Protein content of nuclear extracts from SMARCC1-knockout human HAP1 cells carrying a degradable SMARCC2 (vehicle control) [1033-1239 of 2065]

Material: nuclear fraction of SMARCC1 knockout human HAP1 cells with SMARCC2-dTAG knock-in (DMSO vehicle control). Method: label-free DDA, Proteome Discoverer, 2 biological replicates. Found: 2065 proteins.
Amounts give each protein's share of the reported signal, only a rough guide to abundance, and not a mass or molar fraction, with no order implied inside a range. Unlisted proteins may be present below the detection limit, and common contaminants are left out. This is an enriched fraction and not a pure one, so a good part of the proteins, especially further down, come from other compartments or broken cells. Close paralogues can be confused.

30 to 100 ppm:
gene	protein	known_location
AFF4	AF4/FMR2 family member 4	nucleus and chromosome
ALDOA	Fructose-bisphosphate aldolase A	cytoplasm and myofibril
ALKBH5	RNA demethylase ALKBH5	nucleus
ANAPC5	Anaphase-promoting complex subunit 5	nucleus and cytoplasm
ANXA2	Annexin A2	secreted and extracellular space
AP2A2	AP-2 complex subunit alpha-2	cell membrane and membrane
AP2M1	AP-2 complex subunit mu	cell membrane and membrane
ARPC5	Actin-related protein 2/3 complex subunit 5	cytoplasm and cytoskeleton
ATP5IF1	ATPase inhibitor, mitochondrial	mitochondrion
ATP6V1A	V-type proton ATPase catalytic subunit A	cytoplasm and cytosol
ATP6V1B2	V-type proton ATPase subunit B, brain isoform	apical cell membrane and melanosome
AURKB	Aurora kinase B	nucleus and chromosome
BUD23	18S rRNA (guanine-N(7))-methyltransferase	nucleus and nucleoplasm
BYSL	Bystin	cytoplasm and nucleus
C11orf98	Uncharacterized protein C11orf98	
C18orf21	UPF0711 protein C18orf21	
C19orf53	Leydig cell tumor 10 kDa protein homolog	
CCDC12	Coiled-coil domain-containing protein 12	
CCDC124	Coiled-coil domain-containing protein 124	cytoplasm and cytoskeleton
CCDC47	PAT complex subunit CCDC47	endoplasmic reticulum and rough endoplasmic reticulum membrane
CCT5	T-complex protein 1 subunit epsilon	cytoplasm and cytoskeleton
CDCA2	Cell division cycle-associated protein 2	nucleus
CDCA7L	Cell division cycle-associated 7-like protein	cytoplasm and nucleus
CDK2	Cyclin-dependent kinase 2	cytoplasm and cytoskeleton
CHAF1B	Chromatin assembly factor 1 subunit B	nucleus and cytoplasm
CHD2	Chromodomain-helicase-DNA-binding protein 2	nucleus
CHD7	Chromodomain-helicase-DNA-binding protein 7	nucleus and nucleolus
CLPP	ATP-dependent Clp protease proteolytic subunit, mitochondrial	mitochondrion
CLTB	Clathrin light chain B	cytoplasmic vesicle membrane and membrane
CORO2A	Coronin-2A	
COX7A2	Cytochrome c oxidase subunit 7A2, mitochondrial	mitochondrion
CRACD	Capping protein-inhibiting regulator of actin dynamics	cytoplasm and cytosol
CREB1	Cyclic AMP-responsive element-binding protein 1	nucleus
CSDE1	Cold shock domain-containing protein E1	cytoplasm and stress granule
CSNK1E	Casein kinase I isoform epsilon	cytoplasm and nucleus
CSNK2A2	Casein kinase II subunit alpha'	nucleus and cytoplasm
CTBP2	C-terminal-binding protein 2	nucleus and synapse
CUX1	Homeobox protein cut-like 1	nucleus
CWC15	Spliceosome-associated protein CWC15 homolog	nucleus
CYB5B	Cytochrome b5 type B	mitochondrion
DAP3	Small ribosomal subunit protein mS29	mitochondrion
DAPK3	Death-associated protein kinase 3	nucleus and pml body
DDX27	Probable ATP-dependent RNA helicase DDX27	nucleus and nucleolus
DDX55	ATP-dependent RNA helicase DDX55	nucleus and nucleoplasm
DHCR7	7-dehydrocholesterol reductase	endoplasmic reticulum
DHODH	Dihydroorotate dehydrogenase (quinone), mitochondrial	mitochondrion
DHX36	ATP-dependent DNA/RNA helicase DHX36	nucleus and cytoplasm
DLG1	Disks large homolog 1	cell membrane and basolateral cell membrane
DMAP1	DNA methyltransferase 1-associated protein 1	nucleus and cytoplasm
DNAJA1	DnaJ homolog subfamily A member 1	membrane and cytoplasm
DNAJA3	DnaJ homolog subfamily A member 3, mitochondrial	mitochondrion and cytoplasm
DNAJC17	DnaJ homolog subfamily C member 17	cytoplasm and nucleus
DPYSL3	Dihydropyrimidinase-related protein 3	cytoplasm and cell projection
DYNLL1	Dynein light chain 1, cytoplasmic	cytoplasm and cytoskeleton
EBF3	Transcription factor COE3	nucleus
EIF1	Eukaryotic translation initiation factor 1	cytoplasm
EIF3B	Eukaryotic translation initiation factor 3 subunit B	cytoplasm and stress granule
EMC2	ER membrane protein complex subunit 2	endoplasmic reticulum
EML3	Echinoderm microtubule-associated protein-like 3	cytoplasm and cytoskeleton
ENY2	Transcription and mRNA export factor ENY2	nucleus and nucleoplasm
EPB41	Protein 4.1	cytoplasm and cytoskeleton
EPB41L3	Band 4.1-like protein 3	cytoplasm and cytoskeleton
ERCC3	General transcription and DNA repair factor IIH helicase/translocase subunit XPB	nucleus
ESF1	ESF1 homolog	nucleus and nucleolus
EXOSC5	Exosome complex component RRP46	nucleus and nucleolus
EZR	Ezrin	apical cell membrane and cell projection
FAF2	FAS-associated factor 2	cytoplasm and lipid droplet
FAM162A	Protein FAM162A	mitochondrion
FAM83D	Protein FAM83D	cytoplasm and cytoskeleton
FAM98A	Protein FAM98A	
FANCD2	Fanconi anemia group D2 protein	nucleus
FARSA	Phenylalanine--tRNA ligase alpha subunit	cytoplasm
FLII	Protein flightless-1 homolog	nucleus and cytoplasm
FLOT2	Flotillin-2	cell membrane and membrane
FMR1	Fragile X messenger ribonucleoprotein 1	cytoplasm and cytoplasmic ribonucleoprotein granule
FRG1	Protein FRG1	nucleus and cajal body
GHITM	Growth hormone-inducible transmembrane protein	mitochondrion
GLUD1	Glutamate dehydrogenase 1, mitochondrial	mitochondrion and endoplasmic reticulum
GNAI2	Guanine nucleotide-binding protein G(i) subunit alpha-2	cytoplasm and cytoskeleton
GNAI3	Guanine nucleotide-binding protein G(i) subunit alpha-3	cytoplasm and cell membrane
GNAO1	Guanine nucleotide-binding protein G(o) subunit alpha	cell membrane and membrane
GNB2	Guanine nucleotide-binding protein G(I)/G(S)/G(T) subunit beta-2	cytoplasm and perinuclear region
GNG5	Guanine nucleotide-binding protein G(I)/G(S)/G(O) subunit gamma-5	cell membrane
GOLGA2	Golgin subfamily A member 2	Golgi and endoplasmic reticulum
GORASP2	Golgi reassembly-stacking protein 2	Golgi and endoplasmic reticulum
GTSE1	G2 and S phase-expressed protein 1	cytoplasm and cytoskeleton
HM13	Signal peptide peptidase	endoplasmic reticulum and membrane
HSPA4	Heat shock 70 kDa protein 4	cytoplasm
HSPA4L	Heat shock 70 kDa protein 4L	cytoplasm and nucleus
IGF2BP2	Insulin-like growth factor 2 mRNA-binding protein 2	nucleus and cytoplasm
INTS13	Integrator complex subunit 13	nucleus and cytoplasm
JPT1	Jupiter microtubule associated homolog 1	nucleus and cytoplasm
JPT2	Jupiter microtubule associated homolog 2	cytoplasm and nucleus
KHDRBS3	KH domain-containing, RNA-binding, signal transduction-associated protein 3	nucleus
KIAA1671	Uncharacterized protein KIAA1671	
KIF20B	Kinesin-like protein KIF20B	nucleus and cytoplasm
KNSTRN	Small kinetochore-associated protein	nucleus and chromosome
KPNA1	Importin subunit alpha-5	cytoplasm and nucleus
KPNA3	Importin subunit alpha-4	cytoplasm and nucleus
L3MBTL3	Lethal(3)malignant brain tumor-like protein 3	nucleus
LARP7	La-related protein 7	nucleus and nucleoplasm
LARS1	Leucine--tRNA ligase, cytoplasmic	cytoplasm
LDHB	L-lactate dehydrogenase B chain	cytoplasm and mitochondrion
LSM14A	Protein LSM14 homolog A	cytoplasm and p-body
MAGT1	Dolichyl-diphosphooligosaccharide--protein glycosyltransferase subunit MAGT1	cell membrane and endoplasmic reticulum
MAP1LC3B	Microtubule-associated protein 1 light chain 3 beta	cytoplasmic vesicle and autophagosome membrane
MAZ	Myc-associated zinc finger protein	nucleus
MCTS1	Malignant T-cell-amplified sequence 1	cytoplasm
MED1	Mediator of RNA polymerase II transcription subunit 1	nucleus
MED23	Mediator of RNA polymerase II transcription subunit 23	nucleus
MGST1	Microsomal glutathione S-transferase 1	endoplasmic reticulum and mitochondrion
MIOS	GATOR2 complex protein MIOS	lysosome
MOGS	Mannosyl-oligosaccharide glucosidase	endoplasmic reticulum
MPHOSPH10	U3 small nucleolar ribonucleoprotein protein MPP10	nucleus and nucleolus
MPHOSPH6	M-phase phosphoprotein 6	nucleus and nucleolus
MRPL11	Large ribosomal subunit protein uL11m	mitochondrion
MRPL37	Large ribosomal subunit protein mL37	mitochondrion
MRPS15	Small ribosomal subunit protein uS15m	mitochondrion
MRPS5	Small ribosomal subunit protein uS5m	mitochondrion
MRPS9	Small ribosomal subunit protein uS9m	mitochondrion
MSL1	Male-specific lethal 1 homolog	nucleus and nucleoplasm
MYLK	Myosin light chain kinase, smooth muscle	cytoplasm and cell projection
NAMPT	Nicotinamide phosphoribosyltransferase	nucleus and cytoplasm
NCCRP1	F-box only protein 50	cytoplasm
NDUFA9	NADH dehydrogenase [ubiquinone] 1 alpha subcomplex subunit 9, mitochondrial	mitochondrion
NDUFC2	NADH dehydrogenase [ubiquinone] 1 subunit C2	mitochondrion
NEPRO	Nucleolus and neural progenitor protein	nucleus and nucleolus
NGDN	Neuroguidin	nucleus and nucleolus
NOP16	Nucleolar protein 16	nucleus and nucleolus
NUDT16L1	Tudor-interacting repair regulator protein	nucleus
NUP93	Nuclear pore complex protein Nup93	nucleus and nuclear pore complex
OCIAD1	OCIA domain-containing protein 1	endosome
OGT	UDP-N-acetylglucosamine--peptide N-acetylglucosaminyltransferase 110 kDa subunit	nucleus and cytoplasm
PCNA	Proliferating cell nuclear antigen	nucleus
PHF8	Histone lysine demethylase PHF8	nucleus and nucleolus
PICALM	Phosphatidylinositol-binding clathrin assembly protein	cell membrane and membrane
PINX1	PIN2/TERF1-interacting telomerase inhibitor 1	nucleus and nucleolus
PNISR	Arginine/serine-rich protein PNISR	nucleus
PNKP	Bifunctional polynucleotide phosphatase/kinase	nucleus and chromosome
POLE3	DNA polymerase epsilon subunit 3	nucleus
POLR2G	DNA-directed RNA polymerase II subunit RPB7	nucleus
POLR2L	DNA-directed RNA polymerases I, II, and III subunit RPABC5	nucleus and nucleolus
POU5F1	POU domain, class 5, transcription factor 1	cytoplasm and nucleus
PPP1R9A	Neurabin-1	cytoplasm and cytoskeleton
PPWD1	Peptidylprolyl isomerase domain and WD repeat-containing protein 1	nucleus
PRKACA	cAMP-dependent protein kinase catalytic subunit alpha	cytoplasm and cell membrane
PRRC2C	Protein PRRC2C	cytoplasm and stress granule
PSMC5	26S proteasome regulatory subunit 8	cytoplasm and nucleus
PWP1	Periodic tryptophan protein 1 homolog	nucleus and nucleolus
QARS1	Glutamine--tRNA ligase	cytoplasm and cytosol
RAB1A	Ras-related protein Rab-1A	Golgi and endoplasmic reticulum
RAB2A	Ras-related protein Rab-2A	endoplasmic reticulum and melanosome
RBM19	Probable RNA-binding protein 19	nucleus and nucleolus
RBPJ	Recombining binding protein suppressor of hairless	nucleus and cytoplasm
RNF20	E3 ubiquitin-protein ligase BRE1A	nucleus
RPL22L1	Ribosomal protein eL22-like	
RPS5	Small ribosomal subunit protein uS7	cytoplasm and nucleus
RSRC1	Serine/Arginine-related protein 53	nucleus and cytoplasm
S100A8	Protein S100-A8	secreted and cytoplasm
SDHB	Succinate dehydrogenase [ubiquinone] iron-sulfur subunit, mitochondrial	mitochondrion
SEC22B	Vesicle-trafficking protein SEC22b	endoplasmic reticulum and Golgi
SEC61A1	Protein transport protein Sec61 subunit alpha isoform 1	endoplasmic reticulum
SEC61B	Protein transport protein Sec61 subunit beta	endoplasmic reticulum
SENP3	Sentrin-specific protease 3	nucleus and nucleolus
SERF2	Small EDRK-rich factor 2	
SKP1	S-phase kinase-associated protein 1	
SLAIN2	SLAIN motif-containing protein 2	cytoplasm and cytoskeleton
SLC1A5	Neutral amino acid transporter B(0)	cell membrane and melanosome
SMARCD1	SWI/SNF-related matrix-associated actin-dependent regulator of chromatin subfamily D member 1	nucleus
SMC4	Structural maintenance of chromosomes protein 4	nucleus and cytoplasm
SMC5	Structural maintenance of chromosomes protein 5	nucleus and chromosome
SNIP1	Smad nuclear-interacting protein 1	nucleus
SPECC1	Cytospin-B	nucleus and membrane
SRP68	Signal recognition particle subunit SRP68	cytoplasm and nucleus
SSU72	RNA polymerase II subunit A C-terminal domain phosphatase SSU72	nucleus and cytoplasm
STAG2	Cohesin subunit SA-2	nucleus and chromosome
STIP1	Stress-induced-phosphoprotein 1	cytoplasm and nucleus
STT3B	Dolichyl-diphosphooligosaccharide--protein glycosyltransferase subunit STT3B	endoplasmic reticulum
SUZ12	Polycomb protein SUZ12	nucleus
TAF4	Transcription initiation factor TFIID subunit 4	nucleus
TAF5	Transcription initiation factor TFIID subunit 5	nucleus
TAF6	Transcription initiation factor TFIID subunit 6	nucleus
TBL1XR1	F-box-like/WD repeat-containing protein TBL1XR1	nucleus
TCEA1	Transcription elongation factor A protein 1	nucleus
TERF2	Telomeric repeat-binding factor 2	nucleus and chromosome
TIMM50	Mitochondrial import inner membrane translocase subunit TIM50	mitochondrion and nucleus
TIMM8B	Mitochondrial import inner membrane translocase subunit Tim8 B	mitochondrion
TM9SF3	Transmembrane 9 superfamily member 3	membrane
TOE1	Target of EGR1 protein 1	nucleus and nucleolus
TOPBP1	DNA topoisomerase 2-binding protein 1	nucleus and chromosome
TPM2	Tropomyosin beta chain	cytoplasm and cytoskeleton
TRAP1	Heat shock protein 75 kDa, mitochondrial	mitochondrion
TRIM4	E3 ubiquitin-protein ligase TRIM4	cytoplasm
TRMT112	Multifunctional methyltransferase subunit TRM112-like protein	nucleus and nucleoplasm
TRMT1L	tRNA (guanine(27)-N(2))-dimethyltransferase	nucleus and nucleolus
UBAP2L	Ubiquitin-associated protein 2-like	nucleus and chromosome
UBQLN4	Ubiquilin-4	nucleus and cytoplasm
UPF1	Regulator of nonsense transcripts 1	cytoplasm and p-body
USP48	Ubiquitin carboxyl-terminal hydrolase 48	cytoplasm and nucleus
UTP25	U3 small nucleolar RNA-associated protein 25 homolog	nucleus and nucleolus
UTP4	U3 small nucleolar RNA-associated protein 4 homolog	nucleus and nucleolus
VAPB	Vesicle-associated membrane protein-associated protein B/C	endoplasmic reticulum
WDR75	WD repeat-containing protein 75	nucleus and nucleolus
ZC3H4	Zinc finger CCCH domain-containing protein 4	chromosome
ZEB2	Zinc finger E-box-binding homeobox 2	nucleus and chromosome
ZNF185	Zinc finger protein 185	cytoplasm and cytoskeleton
ZNF512B	Zinc finger protein 512B	nucleus